UST, Uronyl 2-sulfotransferase in Homo sapiens [Q9Y2C2]

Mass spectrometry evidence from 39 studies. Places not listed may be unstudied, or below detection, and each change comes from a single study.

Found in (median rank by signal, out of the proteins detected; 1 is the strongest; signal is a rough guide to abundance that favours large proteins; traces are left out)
• KM12L4a cells | no. 2800 of 5600 (1 study)
• KM12 cells | no. 3300 of 6700 (1 study)
• LS180 cells | no. 4600 of 11000 (1 study)
• aortic smooth muscle cells | no. 3400 of 5300 (1 study)
• IMR-90 cells | no. 4300 of 7500 (1 study)
• induced pluripotent stem cells | no. 4400 of 7800 (5 studies, 3700 to 5800)
• embryonic stem cells | no. 4200 of 6900 (1 study)
• HEK293T cells | no. 4900 of 8900 (2 studies, 4500 to 5300)
• HEK293 cells | no. 5000 of 9200 (3 studies, 4200 to 7500)
• HEK293 Flp-In cells | no. 4900 of 8400 (1 study)
• brain | no. 4300 of 6300 (1 study)
• Huh7 cells | no. 5800 of 11000 (1 study)
• HMy2.C1R cells | no. 5000 of 7700 (1 study)
• iPSC-derived cardiomyocytes | no. 6000 of 11000 (1 study)
• MCF7 cells | no. 5600 of 8900 (1 study)
• PSN1 cells | no. 5700 of 8900 (1 study)
• SK-MEL-28 cells | no. 6500 of 11000 (1 study)
• NCI-H660 cells | no. 6300 of 9500 (1 study)

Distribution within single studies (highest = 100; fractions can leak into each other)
• fractions of MDA-MB-231 cells: large extracellular vesicles 100, motile vesicles 36, blebbisomes 8

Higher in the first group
• HIV-1 and SARS-CoV-2 co-infection vs mock [primary human brain astrocytes cultured from healthy cortical tissue]: 1.3× (n=3)
• EBV infection (2 days) vs uninfected [primary B cells isolated from human peripheral blood and cultured]: 4.1× (n=3)
• EBV infection (4 days) vs uninfected [primary B cells isolated from human peripheral blood and cultured]: 4.9× (n=3)
• EBV infection (7 days) vs uninfected [primary B cells isolated from human peripheral blood and cultured]: 3.8× (n=3)
• EBV infection (14 days) vs uninfected [primary B cells isolated from human peripheral blood and cultured]: 4.1× (n=3)
• EBV infection (28 days) vs uninfected [primary B cells isolated from human peripheral blood and cultured]: 2.6× (n=3)
• MG132 (from 2 h after infection) vs no MG132, in vaccinia virus infection at 12 h [human HFFF-TERT fibroblasts]: 1.4× (n=3)
• RSL3 vs vehicle (DMSO) [human HT-1080 fibrosarcoma cells]: 1.4× (n=3)
• PHD2 and GSTP1 double knockout vs control [human HT29 colorectal cancer cells]: 1.9× (n=3)
• ATG12 knockout vs wild type [day-12 induced neurons derived from human H9 embryonic stem cells]: 2× (n=3)
• Torin vs untreated, in quintuple ER-phagy receptor knockout [day-12 induced neurons derived from human H9 embryonic stem cells]: 1.4× (n=3)
• ATG12 knockout vs wild type [human H9 embryonic stem cell-derived induced neurons at day 20 of differentiation]: 2.2× (n=4)
• day 9 of differentiation vs day 0 iPSCs [human Ff-I01 iPSCs differentiated into hepatocyte-like cells in 2D culture]: 1.8× (n=3)
• 500 nM brequinar (7 days) vs DMSO [human PaTu-8902 pancreatic cancer cells]: 2× (n=3)
• 5 uM brequinar (7 days) vs DMSO [human PaTu-8902 pancreatic cancer cells]: 1.6× (n=3)

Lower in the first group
• osteogenic induction for 14 days vs growth medium (day 0), mock control cells [human ASC/TERT1 adipose-derived mesenchymal stem cells carrying an empty vector]: 1.7× (n=3)
• DAP5 shRNA knockdown vs non-targeting shRNA [human H9 embryonic stem cells grown on Matrigel after passage on mouse feeder fibroblasts]: 1.7× (n=4)
• auxin-induced UPF1 depletion (24 h) vs DMSO [human HCT116 cells with auxin-inducible degron-tagged UPF1]: 1.6× (n=4)
• KRAS G12D vs wild-type KRAS expression [human HEK293 Flp-In T-REx cells with tetracycline-induced KRAS-APEX2 fusion]: 1.6× (n=3)
• hypoxia (1% O2, 1 week) vs normoxia (21% O2) [human HEK293 wild-type cells]: 2.1× (n=3)
• induced hepatocytes vs iPSCs, both control [induced hepatocytes differentiated from human iPSCs in culture vs human induced pluripotent stem cells]: quantified only in iPSC control (n=5)
• day 6 vs day 0 of neuronal differentiation [H9 human embryonic stem cells differentiating into induced neurons by NGN2 induction]: 1.4× (n=2)
• day 8 vs day 0 of neuronal differentiation [H9 human embryonic stem cells differentiating into induced neurons by NGN2 induction]: 1.7× (n=2)
• day 10 vs day 0 of neuronal differentiation [H9 human embryonic stem cells differentiating into induced neurons by NGN2 induction]: 1.8× (n=2)
• day 12 vs day 0 of neuronal differentiation [H9 human embryonic stem cells differentiating into induced neurons by NGN2 induction]: 2.3× (n=2)
• day 7 of neuronal induction vs undifferentiated iPSCs [human iPSC-derived cells carrying doxycycline-inducible NGN2, cultured feeder-free]: 1.7× (n=3)
• day 3 of neuronal differentiation vs undifferentiated iPSCs [human KOLF2.1J iPSCs differentiated into neurons in culture]: 1.6× (n=5)
• day 7 of neuronal differentiation vs undifferentiated iPSCs [human KOLF2.1J iPSCs differentiated into neurons in culture]: 1.7× (n=5)
• day 14 of neuronal differentiation vs undifferentiated iPSCs [human KOLF2.1J iPSCs differentiated into neurons in culture]: 1.8× (n=5)
• day 21 of differentiation vs day 0 iPSCs [human Ff-I01 iPSCs differentiated into hepatocyte-like cells in 2D culture]: 2.6× (n=3)
• reconditioning with whole blood vs decellularized [tissue-engineered human veins]: 1.5× (n=15)

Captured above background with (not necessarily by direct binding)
• ZDHHC20(Y181G) vs wild-type ZDHHC20, both labelled with 18-Bz probe [probe-labelled, click-enriched proteins from human HEK293T cells overexpressing ZDHHC20]: quantified only in Y181G mutant (n=4)
• 673A-MA probe pull-down vs DMSO no-probe control [streptavidin pull-downs from human cells with doxycycline-induced NRAS Q61R expression after 14 days of senescence induction]: quantified only in 673A-MA probe (n=4)

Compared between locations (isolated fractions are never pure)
• late vs early endosomes, infected without amphotericin B [Homo sapiens A549 cells]: 2.7× lower (n=3)
• MoVes vs small EVs [extracellular vesicles from human MDA-MB-231 breast cancer cells]: quantified only in MoVes (n=3)